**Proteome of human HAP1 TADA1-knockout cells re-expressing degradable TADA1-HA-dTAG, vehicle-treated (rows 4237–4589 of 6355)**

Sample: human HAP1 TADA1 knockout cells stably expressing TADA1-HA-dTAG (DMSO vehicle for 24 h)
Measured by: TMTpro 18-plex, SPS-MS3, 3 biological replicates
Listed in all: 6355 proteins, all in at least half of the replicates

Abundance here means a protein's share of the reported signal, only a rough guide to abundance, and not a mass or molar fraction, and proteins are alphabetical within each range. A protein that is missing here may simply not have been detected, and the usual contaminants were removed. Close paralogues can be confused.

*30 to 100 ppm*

AAK1
ABHD12
ACAP2
ADNP2
ALG3
ALKBH2
ANKRD40
AP1S1
ATG2B
B3GAT3
BCOR
BLOC1S1
BRMS1
BSDC1
CABIN1
CARMIL1
CBLL1
CCND2
CCND3
CDCA7
CDKN2A
CDS2
CEP76
CHML
CHPT1
CIZ1
COMMD10
COX17
CSRP1
CYP2S1
DHDDS
DHRS11
DNM3
EFNB1
EIF4EBP1
EXOG
EYA3
FARP1
FBXO2
FBXO30
FLYWCH2
GM2A
GPC3
GTF3C6
GTPBP3
HARS2
HAUS2
HINT3
HMX3
HSD17B7
IKBKG
IKZF5
INTS10
INTS5
ISOC2
KBTBD2
KDSR
KLC4
KLHL26
LIN9
LLPH
MAGED1
MAN1B1
MAN2A1
MAPT
MAST2/MAST1
MED28
MIA2
MLLT1
MLLT11
MORC3
MTRR
MYO1D
NDE1
NDUFA2
NDUFA7
NFX1
NGEF
NHSL1
NPTX1
NRM
NTHL1
NUDCD2
OCLN
OTULIN
PALM
PAWR
PDIA5
PHRF1
PKNOX1
PLAAT3
PLXNA1/PLXNA4
POLB
POLR2I
PRR11
PUM2
PYROXD1
RAB23
RAF1
RDH14
REL
RESF1
SAP30
SCFD2
SELENOO
SHC1
SHOC2
SIGMAR1
SINHCAF
SLC25A32
SLC30A1
SLC35F6
SMTN
SPRYD4
SYPL1
TAF10
TARBP2
TMCO1
TMEM30A
TNRC6B
TOP1MT
TPMT
TRAF3IP1
TRAF6
TRIM4
TTC9C
UBE2J2
USP42
VPS35L
WASHC2A
WDR59
WDR62
XXYLT1
ZFPL1
ZNF318
ZNF48

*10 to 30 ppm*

ADAM15
AGTRAP
AKT2
ALDH16A1
ANKRD13A
ANO6
APBB1
APOO
ARG2
ARK2N
ARL8A
ASDURF
ATG16L1
ATOX1
BAP1
BRF1
C15orf40
CACNA2D1
CAMSAP3
CBR4
CD63
CD70
CDO1
CEMIP2
CENPC
CEP44
CHCHD1
CHCHD2/CHCHD2P9
CHN1
CLGN
CMIP
CNOT6/CNOT6L
COMMD2
COQ6
COQ8A
CPNE2
CSNK1G3
CSRP2
CTSV
CTSZ
CXXC1
CYP20A1
DAPK2/DAPK3
DAXX
DCAF15
DEPTOR
DFFB
DHX32
DMAC2
DNASE2
DPY19L1
DSN1
DUSP23
DVL2
DYRK1A
EIF1
ELP4
EML3
EPHA2
EXD2
F8A1
FAM177A1
FAM8A1
FARP2
FBXL12
FBXO3
FBXO5
FBXO6
FKBP1A
FPGS
FSTL1
FYCO1
GCC1
GNAQ
GNB1L
GNPDA2
GPN3
HABP4
HSPG2
IKBKB
IRF3
ITGB5
ITSN2
JAK1
JMY
KCT2
KIAA0319L
KIF13B
KIF1C
KTI12
LDB1/LDB2
LRRFIP2
LYRM7
MACROH2A2
MAGT1
MAN1A1
MANEA
MAP2K3
MARCHF5
MCFD2
MDP1
MED21
MED30
MELK
MME
MOCS3
MON1B
MPZL1
MRPL23
MRPL43
MRPL50
MRPL51
MRPL53
MRPL54
MT-ND1
MT1X/MT1G/MT2A/…
MTFR1
MTMR1
NAGA
NCOA2
NKAP
NMNAT1
NOCT
NSMAF
NUB1
NUDT1
OGDHL
PARS2
PASK
PDCD2
PDE8A
PDXP
PER3
PHC2
PHF2
PHF8
PHKG2
PI4K2B
PIAS1
PIBF1
PIMREG
PKN3
PLPP6
PNPO
POLR1D
POT1
PPM1F
PPP2R2D
PRR14L
PSMG4
PTCD2
PTPRG
PVR
PXK
RAB12
RAB8B
RAD1
RANGRF
RAP2C
RAPH1
RBM15B
RBM33
RBSN
RMND5A
RNF14
RSL24D1
SAC3D1
SEC24D
SELENOF
SELENOS
SENP8
SHPK
SIAE
SKA2
SMAP1
SMG5
SP3
SPG11
STK38L
STX5
SZRD1
TAF4
TARS3
TASOR2
TATDN3
TBC1D24
TCF12
TDP2
TEFM
THAP12
TIPIN
TMEM126B
TMEM230
TOP3A
TRA2A
TRAM1
TRAPPC5
TRIM47
TRIT1
TRMU
TTC28
UBE2F
UBE2H
UBR3
UNC119B
UNK
UXT
VPS26B
VSNL1
WASF1
WFS1
WWC2
ZC3H8
ZFP36L2
ZFP91
ZNF579
ZNF644